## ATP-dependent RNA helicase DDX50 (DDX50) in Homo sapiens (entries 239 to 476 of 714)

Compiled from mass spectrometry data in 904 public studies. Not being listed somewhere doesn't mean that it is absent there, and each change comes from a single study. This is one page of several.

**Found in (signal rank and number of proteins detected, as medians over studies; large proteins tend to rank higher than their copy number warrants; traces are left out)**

H441 cells — rank 2200 of 7600 (3 studies, 1800 to 2600)
IMR-90 cells — rank 2200 of 7500 (1 study)
fibroblasts — rank 2100 of 6800 (5 studies, 960 to 2400)
bladder cancer cell lines — rank 1800 of 4900 (1 study)
MOLT-16 cells — rank 1500 of 3400 (1 study)
WaGa cells (Homo sapiens with Merkel cell polyomavirus) — rank 1700 of 4200 (1 study)
BLM cells — rank 2300 of 7700 (1 study)
VL-17A cells — rank 2000 of 6100 (1 study)
CuFi-5 cells — rank 1600 of 3700 (1 study)
HFFF2 cells — rank 2100 of 6700 (1 study)
colon organoids — rank 2200 of 7500 (1 study)
fibroblasts (Homo sapiens with Murine respirovirus) — rank 2200 of 7300 (1 study)
DU145 cells — rank 2000 of 6200 (2 studies, 1700 to 2400)
BPH1 cells — rank 1000 of 1600 (1 study)
foreskin fibroblasts — rank 2200 of 7200 (1 study)
NCI-H1650 cells — rank 1500 of 3300 (1 study)
SK-N-SH cells (Homo sapiens with Severe acute respiratory syndrome coronavirus 2) — rank 1800 of 4600 (1 study)
SKM-1 cells — rank 2000 of 6000 (1 study)
C1R cells — rank 1200 of 2200 (1 study)
MelJuSo cells — rank 1800 of 5000 (2 studies, 1400 to 2300)
MM.1S cells — rank 2000 of 5600 (8 studies, middle half 1600 to 2300)
pelvis bone marrow — rank 1900 of 5500 (1 study)
tumor — rank 2100 of 6200 (1 study)
astrocytes (Homo sapiens with Severe acute respiratory syndrome coronavirus 2) — rank 2000 of 5600 (1 study)
HSB-2 cells — rank 1500 of 3300 (1 study)
Purkinje cells — rank 1500 of 3400 (1 study)
143B cells — rank 1800 of 4500 (1 study)
HFFF-TERT fibroblasts — rank 2200 of 6900 (2 studies, 1600 to 2800)
H1792 cells — rank 1400 of 2900 (1 study)
LNCaP-abl cells — rank 1200 of 1900 (1 study)
HFFF-TERT fibroblasts (Homo sapiens with Vaccinia virus) — rank 2200 of 6900 (2 studies, 1600 to 2800)
kidney organoids — rank 1700 of 4200 (1 study)
HUVEC-CS cells — rank 2100 of 5900 (1 study)
CD34+ bone marrow cells — rank 1700 of 4100 (1 study)
breast — rank 2100 of 5900 (1 study)
KM12SM cells — rank 2200 of 6700 (1 study)
SK-MEL-147 cells — rank 2400 of 8000 (1 study)
OCI-AML5 cells — rank 2100 of 5900 (1 study)
A549 cells (Homo sapiens with Simian adenovirus Y25 with Severe acute respiratory syndrome coronavirus 2) — rank 2200 of 6400 (1 study)
LOUCY cells — rank 1600 of 3600 (1 study)
WPMY-1 cells — rank 1500 of 3100 (1 study)
DLD-1 cells — rank 1800 of 4200 (8 studies, middle half 1300 to 2200)
H460 cells — rank 1900 of 4800 (2 studies, 1500 to 2200)
T2 cells — rank 1900 of 4700 (1 study)
OCI cells — rank 1500 of 2900 (1 study)
MCF-7 cells — rank 2200 of 6100 (22 studies, middle half 1700 to 2700)
SNU-C5 cells — rank 2500 of 8000 (1 study)
SIG-M5 cells — rank 2100 of 5800 (1 study)
Huh1 cells — rank 2100 of 5900 (2 studies, 1400 to 2800)
MO3.13 cells — rank 1200 of 1800 (4 studies, 230 to 2000)
DAOY cells — rank 2100 of 5900 (2 studies, 1200 to 3100)
SF188 cells — rank 1500 of 2800 (1 study)
induced neurons — rank 2400 of 7600 (3 studies, 1800 to 3000)
SUP-T1 cells — rank 1600 of 3100 (1 study)
HUVEC — rank 2300 of 6500 (5 studies, 720 to 3300)
AC16 cells — rank 2300 of 6500 (2 studies, 2100 to 2400)
NCI-H1975 cells — rank 2100 of 5500 (2 studies, 1900 to 2200)
LNCaP cells — rank 2200 of 6300 (5 studies, 1400 to 3100)
dental pulp stem cells — rank 1900 of 4400 (1 study)
BT-20 cells — rank 2500 of 8100 (1 study)
OE33 cells — rank 1900 of 4600 (2 studies, 1500 to 2300)
liver sinusoidal endothelial cells — rank 2300 of 6800 (1 study)
pancreatic islets — rank 2200 of 5800 (2 studies, 2000 to 2300)
NCI-H929 cells — rank 2600 of 8500 (1 study)
iPSC-derived astrocytes — rank 2300 of 6800 (3 studies, 1700 to 2600)
osteoblasts — rank 2400 of 7100 (1 study)
LUHMES cells — rank 2000 of 4700 (2 studies, 1600 to 2300)
iPSC-derived podocytes — rank 1700 of 3400 (1 study)
bone marrow plasma cells — rank 2000 of 4900 (2 studies)
HK-2 cells — rank 1900 of 4600 (2 studies, 1900 to 2000)
fibroblasts (Homo sapiens with human cytomegalovirus) — rank 2300 of 6600 (1 study)
C-28/I2 cells — rank 1800 of 3800 (1 study)
SK-N-SH cells (Homo sapiens with Japanese encephalitis virus) — rank 1600 of 3200 (1 study)
KARPAS-45 cells — rank 1700 of 3400 (1 study)
AML cells — rank 2200 of 5800 (4 studies, 1600 to 3000)
SeAx cells — rank 1700 of 3500 (1 study)
SK-N-SH cells — rank 1700 of 3300 (1 study)
exocrine pancreas — rank 2200 of 5800 (2 studies, 2000 to 2500)
pluripotent stem cells — rank 2200 of 5600 (1 study)
SK-N-SH cells (Homo sapiens with West Nile virus) — rank 1600 of 3200 (1 study)
ALL-SIL cells — rank 1700 of 3300 (1 study)
glioma stem cells — rank 2500 of 7000 (3 studies, 1400 to 3000)
A1847 cells — rank 2000 of 4400 (1 study)
A549-ACE2 cells — rank 2100 of 5100 (3 studies, 1200 to 2700)
AsPC-1 cells — rank 2200 of 5300 (2 studies, 2000 to 2300)
pericytes — rank 2400 of 6500 (1 study)
GAMG cells — rank 2500 of 7000 (2 studies, 2200 to 2800)
glioblastoma stem cells — rank 1600 of 2900 (2 studies, 1200 to 2000)
KM12C cells — rank 2400 of 6800 (1 study)
Huh7 cells (Homo sapiens with SARS coronavirus) — rank 2400 of 6500 (1 study)
A549-ACE2 cells (Homo sapiens with Severe acute respiratory syndrome coronavirus 2) — rank 2100 of 5200 (3 studies, 1300 to 2900)
T cells — rank 2000 of 4600 (4 studies, 1100 to 2400)
iPSC-derived neurons — rank 2600 of 7500 (4 studies, 880 to 3700)
NCI-H292 cells — rank 2300 of 6000 (1 study)
umbilical vein endothelial cells — rank 2300 of 5600 (4 studies, 1600 to 3500)
cerebral organoids — rank 2200 of 5400 (9 studies, middle half 1200 to 2800)
NT2-D1 cells — rank 2100 of 4800 (1 study)
HepG2 cells — rank 2500 of 7000 (16 studies, middle half 1800 to 3100)
THP-1 cells (Homo sapiens with Semliki Forest virus) — rank 2100 of 4900 (1 study)
MUTZ-3 cells — rank 2000 of 4200 (1 study)
ovarian tumor — rank 2600 of 7300 (3 studies, 2300 to 3600)
cortical organoids — rank 2100 of 4900 (3 studies, 1800 to 3200)
RPTEC/TERT1 cells — rank 1800 of 3300 (2 studies, 1700 to 1900)
LPS141 cells — rank 2500 of 6600 (1 study)
SK-N-BE(2)-C cells — rank 2100 of 4700 (1 study)
ChiPS4 cells — rank 1900 of 3900 (1 study)
THP-1 macrophages (Homo sapiens with Vaccinia virus) — rank 2600 of 7200 (1 study)
MRC-5 cells — rank 2100 of 4700 (2 studies, 1600 to 2700)
N/TERT keratinocytes — rank 2200 of 4700 (1 study)
iPSC-derived astrocytes (Homo sapiens with JC polyomavirus) — rank 2700 of 7600 (1 study)
keratinocytes — rank 2100 of 4600 (2 studies, 2000 to 2300)
skin fibroblasts — rank 2100 of 4400 (5 studies, 1700 to 3600)
kidney tubular epithelial cells — rank 3000 of 9200 (1 study)
lung adenocarcinoma cells — rank 2700 of 7100 (2 studies, 570 to 4800)
LNCaP AI cells — rank 2600 of 6700 (1 study)
lentoid bodies — rank 3000 of 8700 (1 study)
SK-OV-3 cells — rank 2200 of 4800 (3 studies, 2100 to 2700)
NCI-H2030 cells — rank 2400 of 5600 (2 studies)
KM12L4a cells — rank 2400 of 5600 (1 study)
PNT1A cells — rank 2300 of 5300 (1 study)
H1975 cells — rank 1800 of 3000 (1 study)
BxPC-3 cells — rank 1900 of 3400 (2 studies)
RT-112 cells — rank 1600 of 2600 (2 studies)
coronary artery endothelial cells — rank 2200 of 4800 (1 study)
AML blasts — rank 2500 of 5800 (2 studies, 2100 to 2800)
PC-3 and PC-3M cells — rank 1700 of 2600 (1 study)
astrocytes — rank 2300 of 4800 (2 studies, 1700 to 2800)
HPNE cells — rank 2300 of 4900 (1 study)
A549 cells (Homo sapiens with Influenza B virus) — rank 2400 of 5300 (1 study)
SUIT-2 cells — rank 1600 of 2500 (1 study)
RCC4 cells — rank 2600 of 6300 (1 study)
H226 cells — rank 1800 of 3100 (1 study)
MFM223 and MDA-MB-231 cells — rank 2700 of 6900 (1 study)
CHLA-266 cells — rank 1700 of 2700 (1 study)
skull bone marrow — rank 2200 of 4300 (1 study)
RD cells (Homo sapiens with Enterovirus A71) — rank 1700 of 2600 (1 study)
bone marrow stromal stem cells — rank 2000 of 3700 (1 study)
cardiac microtissue — rank 1900 of 3300 (1 study)
pericytes (Homo sapiens with Human immunodeficiency virus 1 with Severe acute respiratory syndrome coronavirus 2) — rank 2700 of 6500 (1 study)
MRC-5 cells (Homo sapiens with Simian adenovirus Y25 with Severe acute respiratory syndrome coronavirus 2) — rank 2600 of 5900 (1 study)
pelvis — rank 2500 of 5400 (1 study)
enteroids — rank 2600 of 6300 (1 study)
testis — rank 2500 of 5700 (1 study)
Merkel cell carcinoma xenograft tumor (Homo sapiens with Mus musculus) — rank 3500 of 11000 (1 study)
esophagus — rank 2300 of 4600 (2 studies, 2000 to 2600)
Capan-2 cells — rank 2400 of 4900 (1 study)
SW48 cells — rank 2000 of 3400 (1 study)
ARPE-19 cells — rank 2800 of 6600 (2 studies, 2300 to 3200)
activated CD4+ T cells — rank 2000 of 3400 (1 study)
HCT116 cells — rank 2700 of 6100 (20 studies, middle half 2300 to 3000)
induced regulatory T cells — rank 2000 of 3500 (1 study)
CD8+ T cells — rank 1800 of 2800 (2 studies, 1700 to 1900)
SK-MEL-239 cells — rank 2400 of 4700 (1 study)
peripheral blood mononuclear cells — rank 2700 of 5900 (3 studies, 2100 to 2800)
pericytes (Homo sapiens with Severe acute respiratory syndrome coronavirus 2) — rank 2800 of 6500 (1 study)
hepatic stellate cells — rank 2800 of 6400 (1 study)
U251 cells — rank 2900 of 6600 (2 studies)
peripheral blood leukocytes — rank 2200 of 4100 (1 study)
HK-2 cells (Homo sapiens with Severe acute respiratory syndrome coronavirus 2) — rank 2300 of 4300 (1 study)
SK-N-BE(2) cells — rank 2800 of 6600 (2 studies, 1100 to 4600)
LS174T cells — rank 2700 of 6000 (1 study)
urothelial tumor cells — rank 2100 of 3700 (1 study)
OCI-AML3 cells — rank 2300 of 4300 (3 studies, 1400 to 2500)
H4 cells — rank 2500 of 5100 (1 study)
HEK293A cells — rank 2300 of 4400 (1 study)
neural stem cell spheroids — rank 1800 of 2600 (1 study)
RPE1 cells — rank 2200 of 3800 (4 studies, 1400 to 3200)
colorectal cancer organoids — rank 2800 of 6300 (2 studies, 1700 to 3900)
prostate tumor orthograft (Homo sapiens with Mus musculus) — rank 1900 of 3000 (1 study)
vertebra — rank 2700 of 5700 (1 study)
CD4+CCR6+ T cells — rank 2500 of 5000 (1 study)
HFFF-TERT fibroblasts (Homo sapiens with human cytomegalovirus) — rank 2700 of 5800 (1 study)
SK-MEL-2 cells — rank 2900 of 6600 (1 study)
brain endothelial cells — rank 3300 of 8500 (1 study)
iPSC-derived retinal pigment epithelium — rank 3100 of 7600 (1 study)
Ewing sarcoma xenograft tumors (Homo sapiens with Mus musculus) — rank 2700 of 5600 (1 study)
DKFZ-BT66 cells — rank 2700 of 5700 (1 study)
HLE-B3 cells — rank 2500 of 4600 (1 study)
iPSC-derived neuronal cells — rank 3200 of 7600 (1 study)
urothelial tumoroids — rank 2200 of 3800 (1 study)
granulosa cells — rank 2600 of 5200 (2 studies, 2300 to 2900)
induced hepatocytes — rank 2800 of 5900 (1 study)
olfactory neuroepithelial cells — rank 2000 of 2900 (1 study)
SK-HEP-1 cells — rank 2200 of 3600 (1 study)
dermal fibroblasts — rank 2900 of 6200 (4 studies, 1600 to 3800)
HPAF-II cells — rank 2600 of 4900 (1 study)
DKFZ-BT40 cells — rank 2800 of 5600 (1 study)
pancreas — rank 2900 of 6200 (3 studies, 2400 to 3300)
H1299 cells — rank 3200 of 7500 (2 studies, 1500 to 4900)
451Lu cells — rank 2300 of 4000 (1 study)
HEL cells — rank 2700 of 5500 (1 study)
placenta barrier model — rank 3100 of 7000 (1 study)
VCaP cells — rank 2900 of 6300 (2 studies, 2700 to 3100)
A375R cells — rank 2800 of 5600 (1 study)
breast tumor — rank 2500 of 4600 (3 studies, 1200 to 4500)
cardiac organoids — rank 2700 of 5200 (2 studies, 2400 to 3000)
A431/CCKBR cells — rank 2200 of 3500 (1 study)
mammary xenograft tumor (Homo sapiens with Mus musculus) — rank 3400 of 8100 (1 study)
nasal mucosa — rank 2400 of 4000 (1 study)
GSC456 glioblastoma stem cells — rank 3100 of 7000 (1 study)
aortic endothelial cells — rank 3500 of 8600 (1 study)
CD4+ CAR-T cells — rank 2700 of 5100 (1 study)
ovarian carcinoma — rank 2500 of 4400 (1 study)
MCF7 and T47D cells — rank 3300 of 7400 (1 study)
patient-derived glioblastoma cells — rank 2400 of 4100 (1 study)
skull — rank 2500 of 4200 (2 studies, 2100 to 2800)
MCF7-TR cells — rank 2100 of 3100 (1 study)
LS1034 cells — rank 3400 of 7900 (1 study)
epidermis of skin equivalent — rank 2300 of 3700 (1 study)
Ewing sarcoma cells — rank 3300 of 7300 (1 study)
iPSC-derived myoblasts — rank 2900 of 5700 (1 study)
lung — rank 3300 of 7300 (4 studies, 3100 to 4500)
KMS-34 cells — rank 2700 of 4700 (1 study)
SW1990 cells — rank 3300 of 7000 (1 study)
double-positive cells — rank 3000 of 5800 (1 study)
neurons — rank 3000 of 5800 (1 study)
THP-1 macrophages — rank 2900 of 5500 (4 studies, 2600 to 3500)
brain microvascular endothelial cells — rank 2900 of 5300 (3 studies, 2800 to 3100)
MEG-01 cells — rank 3400 of 7300 (2 studies, 2800 to 4000)
colon cancer cells — rank 3100 of 6100 (1 study)
bronchial epithelial cells — rank 2400 of 3700 (1 study)
Huh7 xenograft tumor (Homo sapiens with Mus musculus) — rank 2700 of 4400 (1 study)
lung endothelial cells — rank 3700 of 8500 (1 study)
SiHa cells (Homo sapiens with Human papillomavirus type 16) — rank 2500 of 3900 (1 study)
AGS cells — rank 2900 of 5300 (3 studies, 2800 to 3100)
metastatic pancreatic ductal adenocarcinoma tumor — rank 3400 of 7000 (1 study)
naive T cells — rank 3000 of 5400 (1 study)
HPAC cells — rank 3200 of 6100 (1 study)
pancreatic tumor — rank 3700 of 8200 (2 studies, 3600 to 3700)
articular chondrocytes — rank 3500 of 7200 (1 study)
CaOV3 cells — rank 2900 of 5000 (1 study)
EBC-1 cells — rank 3400 of 7100 (1 study)
memory T cells — rank 3100 of 5500 (1 study)
telencephalic organoids — rank 3200 of 5900 (1 study)
iPSC-derived macrophages — rank 3900 of 9100 (1 study)
intermediate monocytes — rank 2600 of 4100 (1 study)
kidney endothelial cells — rank 3800 of 8500 (1 study)
AMO-1 cells — rank 3000 of 5300 (1 study)